# Protein content of Percoll-purified mitochondria from glycerol-grown Saccharomyces cerevisiae (1 to 213 of 1069)

Mitochondria were isolated from wild-type baker's yeast of the W303 background, grown on glycerol. Glycerol is a non-fermentable carbon source, so the cells depend on respiration. The organelles were released from enzymatically digested cells and purified on a Percoll density gradient before proteomic analysis.

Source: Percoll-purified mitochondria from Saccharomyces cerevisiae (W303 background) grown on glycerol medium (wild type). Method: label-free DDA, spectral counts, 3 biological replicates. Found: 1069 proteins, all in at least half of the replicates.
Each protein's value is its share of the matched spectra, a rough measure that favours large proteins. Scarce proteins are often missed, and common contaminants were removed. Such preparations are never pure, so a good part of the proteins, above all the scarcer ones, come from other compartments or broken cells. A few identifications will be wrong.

| gene name | name | amount (ppm) | usual location |
| --- | --- | --- | --- |
| ATP2 | ATP synthase subunit beta, mitochondrial | 26000 | mitochondrion |
| POR1 | Non-selective voltage-gated ion channel 1 | 21000 | mitochondrion |
| ATP1 | ATP synthase subunit alpha, mitochondrial | 18000 | mitochondrion |
| SSC1 | Import motor subunit, mitochondrial | 17000 | mitochondrion |
| PET9 | ADP,ATP carrier protein 2 | 12000 | mitochondrion |
| HSP60 | Heat shock protein 60, mitochondrial | 12000 | mitochondrion |
| ILV5 | Ketol-acid reductoisomerase, mitochondrial | 12000 | mitochondrion |
| ACO1 | Aconitate hydratase, mitochondrial | 11000 | mitochondrion and cytoplasm |
| CIT1 | Citrate synthase, mitochondrial | 10000 | mitochondrion |
| KGD1 | 2-oxoglutarate dehydrogenase, mitochondrial | 8600 | mitochondrion |
| ACH1 | Acetyl-CoA hydrolase | 8500 | cytoplasm |
| ALD4 | Potassium-activated aldehyde dehydrogenase, mitochondrial | 8300 | mitochondrion |
| QCR2 | Cytochrome b-c1 complex subunit 2, mitochondrial | 8100 | mitochondrion |
| GUT2 | Glycerol-3-phosphate dehydrogenase, mitochondrial | 7700 | mitochondrion |
| MDH1 | Malate dehydrogenase, mitochondrial | 7700 | mitochondrion |
| COR1 | Cytochrome b-c1 complex subunit 1, mitochondrial | 6900 | mitochondrion |
| TUF1 | Elongation factor Tu, mitochondrial | 6500 | mitochondrion |
| LPD1 | Dihydrolipoyl dehydrogenase, mitochondrial | 6100 | mitochondrion |
| SDH1 | Succinate dehydrogenase [ubiquinone] flavoprotein subunit, mitochondrial | 6000 | mitochondrion |
| ILV3 | Dihydroxy-acid dehydratase, mitochondrial | 5900 | mitochondrion |
| IDP1 | Isocitrate dehydrogenase [NADP], mitochondrial | 5700 | mitochondrion |
| LEU4 | 2-isopropylmalate synthase | 5500 | cytoplasm and mitochondrion |
| ILV2 | Acetolactate synthase catalytic subunit, mitochondrial | 5300 | mitochondrion |
| NDI1 | Rotenone-insensitive NADH-ubiquinone oxidoreductase, mitochondrial | 5200 | mitochondrion |
| HSP78 | Heat shock protein 78, mitochondrial | 5200 | mitochondrion |
| PIM1 | Lon protease homolog, mitochondrial | 5200 | mitochondrion |
| MIS1 | C-1-tetrahydrofolate synthase, mitochondrial | 5100 | mitochondrion |
| PDA1 | Pyruvate dehydrogenase E1 component subunit alpha, mitochondrial | 5100 | mitochondrion |
| OM45 | Mitochondrial outer membrane protein OM45 | 4800 | mitochondrion |
| LSC2 | Succinate--CoA ligase [ADP-forming] subunit beta, mitochondrial | 4700 | mitochondrion |
| ILV1 | Threonine dehydratase, mitochondrial | 4600 | mitochondrion |
| IDH1 | Isocitrate dehydrogenase [NAD] subunit 1, mitochondrial | 4500 | mitochondrion |
| NDE1 | External NADH-ubiquinone oxidoreductase 1, mitochondrial | 4400 | mitochondrion |
| YME2 | Mitochondrial escape protein 2 | 4400 | mitochondrion |
| YHB1 | Flavohemoprotein | 4300 | cytoplasm |
| MIR1 | Mitochondrial phosphate carrier protein | 4200 | mitochondrion |
| CYB2 | L-lactate dehydrogenase (cytochrome) | 4100 | mitochondrion |
| SHM1 | Serine hydroxymethyltransferase, mitochondrial | 4100 | mitochondrion |
| DLD1 | D-lactate dehydrogenase [cytochrome] 1, mitochondrial | 4000 | mitochondrion |
| FUM1 | Fumarate hydratase, mitochondrial | 3900 | mitochondrion and cytoplasm |
| KGD2 | Dihydrolipoyllysine-residue succinyltransferase component of 2-oxoglutarate dehydrogenase complex, mitochondrial | 3900 | mitochondrion |
| APE2 | Aminopeptidase 2, mitochondrial | 3700 | periplasm and cytoplasm |
| CYM1 | Presequence protease, mitochondrial | 3600 | mitochondrion |
| MSS116 | ATP-dependent RNA helicase MSS116, mitochondrial | 3600 | mitochondrion |
| AIM9 | Altered inheritance of mitochondria protein 9, mitochondrial | 3600 | mitochondrion |
| ATP5 | ATP synthase subunit 5, mitochondrial | 3600 | mitochondrion |
| LSC1 | Succinate--CoA ligase [ADP-forming] subunit alpha, mitochondrial | 3500 | mitochondrion |
| MIC60 | MICOS complex subunit MIC60 | 3500 | mitochondrion |
| ATP3 | ATP synthase subunit gamma, mitochondrial | 3400 | mitochondrion |
| BAT1 | Branched-chain-amino-acid aminotransferase, mitochondrial | 3300 | mitochondrion |
| MRPL35 | Large ribosomal subunit protein mL38 | 3300 | mitochondrion |
| RPO41 | DNA-directed RNA polymerase, mitochondrial | 3300 | mitochondrion |
| MDM38 | Mitochondrial distribution and morphology protein 38 | 3200 | mitochondrion |
| CIR2 | Probable electron transfer flavoprotein-ubiquinone oxidoreductase, mitochondrial | 3200 | mitochondrion |
| YME1 | Mitochondrial inner membrane i-AAA protease supercomplex subunit YME1 | 3000 | mitochondrion |
| SFC1 | Succinate/fumarate mitochondrial transporter | 3000 | mitochondrion |
| MCR1 | NADH-cytochrome b5 reductase 2 | 3000 | mitochondrion |
| LAT1 | Dihydrolipoyllysine-residue acetyltransferase component of pyruvate dehydrogenase complex, mitochondrial | 3000 | mitochondrion |
| RIP1 | Cytochrome b-c1 complex subunit Rieske, mitochondrial | 2900 | mitochondrion |
| MEF1 | Elongation factor G, mitochondrial | 2900 | mitochondrion |
| PDH1 | Probable 2-methylcitrate dehydratase | 2800 |  |
| YTA12 | Mitochondrial inner membrane m-AAA protease component YTA12 | 2800 | mitochondrion |
| PUT2 | Delta-1-pyrroline-5-carboxylate dehydrogenase, mitochondrial | 2800 | mitochondrion |
| RSM23 | Small ribosomal subunit protein mS29 | 2700 | mitochondrion |
| CYT1 | Cytochrome c1, heme protein, mitochondrial | 2700 | mitochondrion |
| TIM50 | Mitochondrial import inner membrane translocase subunit TIM50 | 2600 | mitochondrion |
| IDH2 | Isocitrate dehydrogenase [NAD] subunit 2, mitochondrial | 2600 | mitochondrion |
| ALO1 | D-arabinono-1,4-lactone oxidase | 2600 | mitochondrion |
| ATP7 | ATP synthase subunit d, mitochondrial | 2600 | mitochondrion |
| MSC6 | Meiotic sister-chromatid recombination protein 6, mitochondrial | 2500 | mitochondrion |
| SOD2 | Superoxide dismutase [Mn], mitochondrial | 2500 | mitochondrion |
| COX13 | Cytochrome c oxidase subunit 13, mitochondrial | 2500 | mitochondrion |
| LYS12 | Homoisocitrate dehydrogenase, mitochondrial | 2500 | mitochondrion |
| NAM9 | Small ribosomal subunit protein uS4m | 2500 | mitochondrion |
| PHB1 | Prohibitin-1 | 2500 | mitochondrion |
| TIM44 | Mitochondrial import inner membrane translocase subunit TIM44 | 2500 | mitochondrion |
| ALD5 | Aldehyde dehydrogenase 5, mitochondrial | 2400 | mitochondrion |
| VAR1 | Small ribosomal subunit protein uS3m | 2400 | mitochondrion |
| MRP4 | Small ribosomal subunit protein uS2m | 2400 | mitochondrion |
| CAT2 | Carnitine O-acetyltransferase, mitochondrial | 2400 | mitochondrion and peroxisome |
| PDB1 | Pyruvate dehydrogenase E1 component subunit beta, mitochondrial | 2400 | mitochondrion |
| TOM70 | Mitochondrial import receptor subunit TOM70 | 2400 | mitochondrion |
| ADH3 | Alcohol dehydrogenase 3, mitochondrial | 2300 | mitochondrion |
| PRX1 | Peroxiredoxin PRX1, mitochondrial | 2300 | mitochondrion |
| MAE1 | NAD-dependent malic enzyme, mitochondrial | 2300 | mitochondrion |
| HEM1 | 5-aminolevulinate synthase, mitochondrial | 2300 | mitochondrion |
| TDH3 | Glyceraldehyde-3-phosphate dehydrogenase 3 | 2300 | cytoplasm and mitochondrion |
| ETR1 | Enoyl-[acyl-carrier-protein] reductase, mitochondrial | 2300 | mitochondrion |
| RMD9 | RNA-binding protein RMD9, mitochondrial | 2300 | mitochondrion |
| ILV6 | Acetolactate synthase small subunit, mitochondrial | 2200 | mitochondrion |
| COQ1 | Hexaprenyl pyrophosphate synthase, mitochondrial | 2200 | mitochondrion |
| MGM1 | Dynamin-like GTPase MGM1, mitochondrial | 2200 | mitochondrion |
| MRP51 | Small ribosomal subunit protein bS1m | 2200 | mitochondrion |
| CYC1 | Cytochrome c isoform 1 | 2200 | mitochondrion |
| COQ6 | Ubiquinone biosynthesis monooxygenase COQ6, mitochondrial | 2200 | mitochondrion |
| MRPL3 | Large ribosomal subunit protein mL44 | 2100 | mitochondrion |
| HEM15 | Ferrochelatase, mitochondrial | 2100 | mitochondrion |
| QCR7 | Cytochrome b-c1 complex subunit 7, mitochondrial | 2100 | mitochondrion |
| MDJ1 | DnaJ homolog 1, mitochondrial | 2100 | mitochondrion |
| SDH2 | Succinate dehydrogenase [ubiquinone] iron-sulfur subunit, mitochondrial | 2100 | mitochondrion |
| ATP4 | ATP synthase subunit 4, mitochondrial | 2100 | mitochondrion |
| COQ5 | 2-methoxy-6-polyprenyl-1,4-benzoquinol methylase, mitochondrial | 2100 | mitochondrion |
| NAM2 | Leucine--tRNA ligase, mitochondrial | 2100 | mitochondrion |
| TEF1 | Elongation factor 1-alpha | 2100 | cytoplasm and cytoskeleton |
| GGC1 | Mitochondrial GTP/GDP carrier protein 1 | 2000 | mitochondrion |
| VAS1 | Valine--tRNA ligase, mitochondrial | 2000 | cytoplasm and mitochondrion |
| GRS1 | Glycine--tRNA ligase 1, mitochondrial | 2000 | cytoplasm and mitochondrion |
| MSS51 | Protein MSS51, mitochondrial | 2000 | mitochondrion |
| RSM25 | Small ribosomal subunit protein mS23 | 2000 | mitochondrion |
| AIM41 | Altered inheritance of mitochondria protein 41, mitochondrial | 2000 | mitochondrion |
| HSP10 | 10 kDa heat shock protein, mitochondrial | 2000 | mitochondrion |
| HEM14 | Protoporphyrinogen oxidase | 2000 | mitochondrion |
| MAS2 | Mitochondrial-processing peptidase subunit alpha | 2000 | mitochondrion |
| EFT1 | Elongation factor 2 | 1900 | cytoplasm |
| MRPS17 | Small ribosomal subunit protein uS17m | 1900 | mitochondrion |
| SSA1 | Heat shock protein SSA1 | 1900 | cytoplasm and secreted |
| ATP12 | Protein ATP12, mitochondrial | 1900 | mitochondrion |
| AFG3 | Mitochondrial inner membrane m-AAA protease component YTA10 | 1900 | mitochondrion |
| OAC1 | Mitochondrial oxaloacetate transport protein | 1900 | mitochondrion |
| ABF2 | ARS-binding factor 2, mitochondrial | 1900 | mitochondrion and nucleus |
| MRPL24 | Large ribosomal subunit protein bL28m | 1900 | mitochondrion |
| COX5A | Cytochrome c oxidase subunit 5A, mitochondrial | 1800 | mitochondrion |
| SSB1 | Ribosome-associated molecular chaperone SSB1 | 1800 | cytoplasm |
| LYS4 | Homoaconitase, mitochondrial | 1800 | mitochondrion |
| TIM54 | Mitochondrial import inner membrane translocase subunit TIM54 | 1800 | mitochondrion |
| MRP13 | Small ribosomal subunit protein mS27 | 1800 | mitochondrion |
| FMP10 | Uncharacterized mitochondrial membrane protein FMP10 | 1800 | mitochondrion |
| SSQ1 | Iron-sulfur cluster biogenesis chaperone, mitochondrial | 1800 | mitochondrion |
| CBP6 | Cytochrome B pre-mRNA-processing protein 6 | 1800 | mitochondrion |
| PMA1 | Plasma membrane ATPase 1 | 1800 | cell membrane |
| MRPS28 | Small ribosomal subunit protein uS15m | 1800 | mitochondrion |
| COX4 | Cytochrome c oxidase subunit 4, mitochondrial | 1700 | mitochondrion |
| CBP3 | Protein CBP3, mitochondrial | 1700 | mitochondrion |
| COX6 | Cytochrome c oxidase subunit 6, mitochondrial | 1700 | mitochondrion |
| ERG6 | Sterol 24-C-methyltransferase ERG6 | 1700 | microsome and mitochondrion |
| CBR1 | NADH-cytochrome b5 reductase 1 | 1700 | mitochondrion |
| ACO2 | Homocitrate dehydratase, mitochondrial | 1700 | mitochondrion |
| MSD1 | Aspartate--tRNA ligase, mitochondrial | 1700 | mitochondrion |
| MRP1 | Small ribosomal subunit protein mS43 | 1700 | mitochondrion |
| YHM2 | Citrate/oxoglutarate carrier protein | 1700 | mitochondrion |
| AFG1 | Protein AFG1 | 1700 |  |
| RSM24 | Small ribosomal subunit protein mS35 | 1700 | mitochondrion |
| NFS1 | Cysteine desulfurase, mitochondrial | 1700 | mitochondrion |
| MAS1 | Mitochondrial-processing peptidase subunit beta | 1600 | mitochondrion |
| ISM1 | Isoleucine--tRNA ligase, mitochondrial | 1600 | mitochondrion |
| MDL2 | ATP-dependent permease MDL2, mitochondrial | 1600 | mitochondrion |
| ALT1 | Alanine aminotransferase, mitochondrial | 1600 | mitochondrion |
| MRP7 | Large ribosomal subunit protein bL27m | 1600 | mitochondrion |
| MRPS9 | Small ribosomal subunit protein uS9m | 1600 | mitochondrion |
| MMF1 | Protein MMF1, mitochondrial | 1600 | mitochondrion |
| MRPL17 | Large ribosomal subunit protein mL46 | 1600 | mitochondrion |
| SLS1 | Sigma-like sequence protein 1, mitochondrial | 1600 | mitochondrion |
| MRPL40 | Large ribosomal subunit protein uL24m | 1600 | mitochondrion |
| MRPL4 | Large ribosomal subunit protein uL29m | 1600 | mitochondrion |
| MRPL28 | Large ribosomal subunit protein mL40 | 1600 | mitochondrion |
| DLD2 | D-2-hydroxyglutarate--pyruvate transhydrogenase DLD2 | 1600 | mitochondrion |
| PDX1 | Pyruvate dehydrogenase complex protein X component, mitochondrial | 1600 | mitochondrion |
| MRPL8 | Large ribosomal subunit protein bL17m | 1600 | mitochondrion |
| YML6 | Large ribosomal subunit protein uL4m | 1600 | mitochondrion |
| AIM24 | Altered inheritance of mitochondria protein 24, mitochondrial | 1600 | mitochondrion |
| MIA40 | Mitochondrial intermembrane space import and assembly protein 40 | 1600 | mitochondrion |
| MRPL9 | Large ribosomal subunit protein uL3m | 1600 | mitochondrion |
| PHB2 | Prohibitin-2 | 1600 | mitochondrion |
| ARG7 | Arginine biosynthesis bifunctional protein ArgJ, mitochondrial | 1600 | mitochondrion |
| PET123 | Small ribosomal subunit protein mS26 | 1600 | mitochondrion |
| MTO1 | Mitochondrial translation optimization protein 1 | 1500 | mitochondrion |
| RSM7 | Small ribosomal subunit protein uS7m | 1500 | mitochondrion |
| ICL2 | Mitochondrial 2-methylisocitrate lyase ICL2 | 1500 | mitochondrion |
| GCV2 | Glycine dehydrogenase (decarboxylating), mitochondrial | 1500 | mitochondrion |
| OMS1 | Methyltransferase OMS1, mitochondrial | 1500 | mitochondrion |
| RML2 | Large ribosomal subunit protein uL2m | 1500 | mitochondrion |
| CCP1 | Cytochrome c peroxidase, mitochondrial | 1500 | mitochondrion |
| MRH4 | ATP-dependent RNA helicase MRH4, mitochondrial | 1500 | mitochondrion |
| AGX1 | Alanine--glyoxylate aminotransferase 1 | 1500 |  |
| NCA2 | Nuclear control of ATPase protein 2 | 1500 | mitochondrion |
| LEU9 | 2-isopropylmalate synthase 2, mitochondrial | 1500 | mitochondrion |
| GCV1 | Aminomethyltransferase, mitochondrial | 1500 | mitochondrion |
| AIM10 | Probable proline--tRNA ligase, mitochondrial | 1500 | mitochondrion |
| YLH47 | LETM1 domain-containing protein YLH47, mitochondrial | 1500 | mitochondrion |
| MRPS35 | Small ribosomal subunit protein mS45 | 1400 | mitochondrion |
| RSM28 | Small ribosomal subunit protein mS46 | 1400 | mitochondrion |
| OCT1 | Mitochondrial intermediate peptidase | 1400 | mitochondrion |
| MST1 | Threonine--tRNA ligase, mitochondrial | 1400 | mitochondrion |
| IFM1 | Translation initiation factor IF-2, mitochondrial | 1400 | mitochondrion |
| FMP25 | Protein FMP25, mitochondrial | 1400 | mitochondrion |
| RIM1 | Single-stranded DNA-binding protein RIM1, mitochondrial | 1400 | mitochondrion |
| LIP5 | Lipoyl synthase, mitochondrial | 1400 | mitochondrion |
| MCX1 | ATP-dependent clpX-like chaperone, mitochondrial | 1400 | mitochondrion |
| MRPL6 | Large ribosomal subunit protein uL6m | 1400 | mitochondrion |
| MSF1 | Phenylalanine--tRNA ligase, mitochondrial | 1400 | mitochondrion |
| YDR061W | Uncharacterized ABC transporter ATP-binding protein YDR061W | 1400 | mitochondrion |
| RPM2 | Ribonuclease P protein component, mitochondrial | 1400 | mitochondrion |
| MRPL1 | Large ribosomal subunit protein uL1m | 1400 | mitochondrion |
| FMP40 | Protein adenylyltransferase SelO, mitochondrial | 1400 | mitochondrion |
| MRPL22 | Large ribosomal subunit protein uL22m | 1400 | mitochondrion |
| NFU1 | NifU-like protein, mitochondrial | 1400 | mitochondrion |
| PPA2 | Inorganic pyrophosphatase, mitochondrial | 1400 | mitochondrion |
| ATM1 | Iron-sulfur clusters transporter ATM1, mitochondrial | 1400 | mitochondrion |
| IMO32 | Probable alcohol acetyltransferase | 1400 | mitochondrion |
| RSM22 | Ribosome assembly protein RSM22, mitochondrial | 1400 | mitochondrion |
| FZO1 | Mitofusin FZO1 | 1300 | mitochondrion |
| PGK1 | Phosphoglycerate kinase | 1300 | cytoplasm and mitochondrion |
| MRPS5 | Small ribosomal subunit protein uS5m | 1300 | mitochondrion |
| PRD1 | Saccharolysin | 1300 | cytoplasm |
| FAA1 | Long-chain-fatty-acid--CoA ligase 1 | 1300 | lipid droplet and cell membrane |
| EHT1 | Medium-chain fatty acid ethyl ester synthase/esterase 2 | 1300 |  |
| PTC5 | [Pyruvate dehydrogenase [acetyl-transferring]]-phosphatase 1, mitochondrial | 1300 | mitochondrion |
| MIC26 | MICOS subunit MIC26 | 1300 | mitochondrion |
| MGE1 | GrpE protein homolog, mitochondrial | 1300 | mitochondrion |
| GUF1 | Translation factor GUF1, mitochondrial | 1300 | mitochondrion |
| MSY1 | Tyrosine--tRNA ligase, mitochondrial | 1300 | mitochondrion |
| CIR1 | Probable electron transfer flavoprotein subunit beta | 1300 | mitochondrion |
| GLR1 | Glutathione reductase | 1300 | cytoplasm and nucleus |

ATP synthase alpha and beta subunits, the outer-membrane porin POR1, the ADP/ATP carrier PET9 and the chaperones SSC1 and HSP60 head the list. Below them come Krebs cycle enzymes such as aconitase, citrate synthase and 2-oxoglutarate dehydrogenase, as expected for respiring cells. Mitochondrial enzymes of branched-chain amino acid synthesis (ILV5, ILV3, ILV2, LEU4) also rank high.